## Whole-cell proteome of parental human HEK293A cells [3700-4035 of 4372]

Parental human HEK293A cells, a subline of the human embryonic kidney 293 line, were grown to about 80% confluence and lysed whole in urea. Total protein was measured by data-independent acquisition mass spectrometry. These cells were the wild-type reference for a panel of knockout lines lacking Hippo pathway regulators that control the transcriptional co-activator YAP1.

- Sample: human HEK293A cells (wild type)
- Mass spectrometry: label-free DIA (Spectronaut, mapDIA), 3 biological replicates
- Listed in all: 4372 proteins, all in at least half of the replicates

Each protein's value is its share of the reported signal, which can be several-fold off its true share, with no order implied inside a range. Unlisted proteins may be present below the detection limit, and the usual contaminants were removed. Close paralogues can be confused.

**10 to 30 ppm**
Symbol	Accession
AAGAB	Q6PD74
AASS	Q9UDR5
ACBD6	Q9BR61
ACTR8	Q9H981
ADGRL2	O95490
AGGF1	Q8N302
AKT1	P31749
ALAD	P13716
AP3M2	P53677
ARHGAP8	P85298
ARL15	Q9NXU5
ATP2B4	P23634
ATR	Q13535
AUH	Q13825
AURKA	O14965
AURKB	Q96GD4
B3GALT6	Q96L58
B3GLCT	Q6Y288
BABAM1	Q9NWV8
BBX	Q8WY36
BCR	P11274
BET1L	Q9NYM9
BLOC1S5	Q8TDH9
BOD1L1	Q8NFC6
BPGM	P07738
CC2D1B	Q5T0F9
CCDC8	Q9H0W5
CD109	Q6YHK3
CD46	P15529
CD99	P14209
CDC42BPA	Q5VT25
CDK12	Q9NYV4
CDK13	Q14004
CHAC2	Q8WUX2
CHAF1B	Q13112
CLN5	O75503
CLU	P10909
CNOT11	Q9UKZ1
CNOT7	Q9UIV1
COA7	Q96BR5
COG4	Q9H9E3
COG7	P83436
COMMD8	Q9NX08
COQ6	Q9Y2Z9
COQ8B	Q96D53
COX19	Q49B96
COX20	Q5RI15
CRAT	P43155
CREBBP	Q92793
CTNNAL1	Q9UBT7
DCAF1	Q9Y4B6
DCAF5	Q96JK2
DCP1B	Q8IZD4
DDA1	Q9BW61
DDHD2	O94830
DDX10	Q13206
DHX32	Q7L7V1
DHX8	Q14562
DMAC2L	Q99766
DNAJC12	Q9UKB3
DNMBP	Q6XZF7
DST	Q03001
DTX3L	Q8TDB6
DYNC2I2	Q96EX3
EDEM3	Q9BZQ6
EFHD1	Q9BUP0
EGLN1	Q9GZT9
EIF4ENIF1	Q9NRA8
ELL	P55199
ELOVL1	Q9BW60
EML1	O00423
EPN2	O95208
ERCC3	P19447
ERO1B	Q86YB8
EXOC6B	Q9Y2D4
FAM20B	O75063
FAM234A	Q9H0X4
FANCD2	Q9BXW9
FBXO30	Q8TB52
FMR1	Q06787
FN3KRP	Q9HA64
FNBP1	Q96RU3
FNBP4	Q8N3X1
FRYL	O94915
FSTL1	Q12841
GALT	P07902
GAN	Q9H2C0
GCC2	Q8IWJ2
GDPD1	Q8N9F7
GGA3	Q9NZ52
GID8	Q9NWU2
GM2A	P17900
GNB4	Q9HAV0
GNL3L	Q9NVN8
GOLGA5	Q8TBA6
GOLPH3	Q9H4A6
GPR180	Q86V85
GPT2	Q8TD30
GSTZ1	O43708
GTF2H1	P32780
GXYLT1	Q4G148
HAUS8	Q9BT25
HDHD2	Q9H0R4
HIRA	P54198
HPF1	Q9NWY4
INTS7	Q9NVH2
IQGAP3	Q86VI3
IST1	P53990
ITGA2	P17301
KANK2	Q63ZY3
KAT8	Q9H7Z6
KIAA1191	Q96A73
KIF21A	Q7Z4S6
KIFAP3	Q92845
KRI1	Q8N9T8
L1RE1	Q9UN81
LCMT1	Q9UIC8
LDAH	Q9H6V9
LETMD1	Q6P1Q0
LLPH	Q9BRT6
LPCAT2	Q7L5N7
LRCH3	Q96II8
LRRC8E	Q6NSJ5
MAN1A2	O60476
MAP2K6	P52564
MAP4K5	Q9Y4K4
MAP7	Q14244
MAPK8	P45983
MED22	Q15528
MFN2	O95140
MFSD3	Q96ES6
MGST1	P10620
MINPP1	Q9UNW1
MKRN2	Q9H000
MMGT1	Q8N4V1
MMP14	P50281
MPP2	Q14168
MRC2	Q9UBG0
MT-ND5	P03915
MTMR14	Q8NCE2
MTMR3	Q13615
MTO1	Q9Y2Z2
MVK	Q03426
MYO1B	O43795
NAA40	Q86UY6
NAGLU	P54802
NCKIPSD	Q9NZQ3
NCOA6	Q14686
NDUFA12	Q9UI09
NDUFA7	O95182
NDUFB3	O43676
NDUFS6	O75380
NLRX1	Q86UT6
NOL11	Q9H8H0
NOP16	Q9Y3C1
NOPCHAP1	Q8N5I9
NR2F6	P10588
NRBF2	Q96F24
NRM	Q8IXM6
NSUN4	Q96CB9
NSUN5	Q96P11
NUDT8	Q8WV74
NUF2	Q9BZD4
OARD1	Q9Y530
PAK1IP1	Q9NWT1
PBXIP1	Q96AQ6
PCCA	P05165
PCF11	O94913
PCIF1	Q9H4Z3
PDS5B	Q9NTI5
PHF10	Q8WUB8
PHKA2	P46019
PHKB	Q93100
PI4KB	Q9UBF8
PIK3R2	O00459
PLA2G15	Q8NCC3
PLEKHA7	Q6IQ23
PLOD2	O00469
PLPP6	Q8IY26
POLG	P54098
POLR3D	P05423
POP4	O95707
PPP1R10	Q96QC0
PRKD2	Q9BZL6
PSMB1	P20618
PTPRG	P23470
PURB	Q96QR8
RAB21	Q9UL25
RABEP2	Q9H5N1
RARS2	Q5T160
RAVER2	Q9HCJ3
RBM15	Q96T37
RBM7	Q9Y580
RCOR1	Q9UKL0
RDH13	Q8NBN7
RMDN3	Q96TC7
RNF113A	O15541
RNPS1	Q15287
RPF2	Q9H7B2
RPUSD3	Q6P087
RRAGC	Q9HB90
RRP7A	Q9Y3A4
RXRB	P28702
SACS	Q9NZJ4
SAMD1	Q6SPF0
SAPCD2	Q86UD0
SASS6	Q6UVJ0
SCRN2	Q96FV2
SDR39U1	Q9NRG7
SELENBP1	Q13228
SELENOM	Q8WWX9
SETD1A	O15047
SETDB1	Q15047
SFSWAP	Q12872
SFT2D3	Q587I9
SGK3	Q96BR1
SHKBP1	Q8TBC3
SIL1	Q9H173
SLBP	Q14493
SLC17A5	Q9NRA2
SLC23A2	Q9UGH3
SLC25A14	O95258
SLC25A21	Q9BQT8
SLC30A9	Q6PML9
SLC39A7	Q92504
SLIT2	O94813
SMARCA2	P51531
SNAPC4	Q5SXM2
SPDL1	Q96EA4
SPECC1	Q5M775
SPTBN2	O15020
STRBP	Q96SI9
STRN3	Q13033
STRN4	Q9NRL3
STX18	Q9P2W9
SUFU	Q9UMX1
SV2A	Q7L0J3
SVIL	O95425
SYK	P43405
SYNGR2	O43760
TAB2	Q9NYJ8
TAF15	Q92804
TAF4	O00268
TAF5	Q15542
TAF6	P49848
TBC1D5	Q92609
TBK1	Q9UHD2
TCEAL4	Q96EI5
TDP1	Q9NUW8
TERF2	Q15554
TGOLN2	O43493
THOC5	Q13769
TLCD1	Q96CP7
TLK2	Q86UE8
TM9SF1	O15321
TMEM201	Q5SNT2
TMEM38B	Q9NVV0
TMF1	P82094
TMLHE	Q9NVH6
TNFRSF10A	O00220
TNIP1	Q15025
TNRC6B	Q9UPQ9
TOM1L2	Q6ZVM7
TOP3A	Q13472
TRABD	Q9H4I3
TRIOBP	Q9H2D6
TRIP11	Q15643
TRMT5	Q32P41
TSC22D4	Q9Y3Q8
TSEN54	Q7Z6J9
TSPO	P30536
TTC27	Q6P3X3
TTC5	Q8N0Z6
TTC7B	Q86TV6
TTI2	Q6NXR4
UAP1L1	Q3KQV9
UBTF	P17480
ULK3	Q6PHR2
UNK	Q9C0B0
URGCP	Q8TCY9
UTP14A	Q9BVJ6
UTP20	O75691
VCPIP1	Q96JH7
VPS26C	O14972
VPS36	Q86VN1
WARS2	Q9UGM6
WASF1	Q92558
WDR13	Q9H1Z4
WDR35	Q9P2L0
WDR55	Q9H6Y2
WDR7	Q9Y4E6
XPO4	Q9C0E2
XXYLT1	Q8NBI6
YEATS2	Q9ULM3
YOD1	Q5VVQ6
ZBED1	O96006
ZFC3H1	O60293
ZNHIT6	Q9NWK9

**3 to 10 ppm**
Gene	Accession
ADAM15	Q13444
AGRN	O00468
ANO10	Q9NW15
AP5B1	Q2VPB7
ARL6	Q9H0F7
ATAT1	Q5SQI0
ATP6V1H	Q9UI12
CASTOR2	A6NHX0
CD320	Q9NPF0
CHST14	Q8NCH0
DHRS13	Q6UX07
DTL	Q9NZJ0
ECT2	Q9H8V3
EP300	Q09472
FAM83D	Q9H4H8
FASTKD3	Q14CZ7
FYCO1	Q9BQS8
GTPBP8	Q8N3Z3
ITM2B	Q9Y287
KIF1A	Q12756
LARP1B	Q659C4
LONP2	Q86WA8
METTL26	Q96S19
MRPL55	Q7Z7F7
NME6	O75414
NOL10	Q9BSC4
PDE4DIP	Q5VU43
SELENOO	Q9BVL4
SERINC1	Q9NRX5
SMARCAL1	Q9NZC9
SMARCD1	Q96GM5
STAT5B	P51692
TARBP1	Q13395
THNSL1	Q8IYQ7
TTK	P33981
URB2	Q14146
UTP18	Q9Y5J1
WDR43	Q15061